# Porphyromonas gingivalis fimA, Major fimbrium subunit FimA type-1

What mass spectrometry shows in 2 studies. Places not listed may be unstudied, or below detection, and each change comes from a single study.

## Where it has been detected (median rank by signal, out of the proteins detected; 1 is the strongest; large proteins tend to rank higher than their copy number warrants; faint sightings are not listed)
- cultured cells: rank 25 of 1500 (1 study)

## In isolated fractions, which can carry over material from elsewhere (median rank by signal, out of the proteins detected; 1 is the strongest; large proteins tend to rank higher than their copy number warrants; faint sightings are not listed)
- cultured cells, outer membrane vesicles: rank 6 of 750 (1 study)

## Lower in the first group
- Porphyromonas gingivalis whole cells grown in enriched tryptic soy broth; bamH deletion vs wild type: 2.1x (n=3)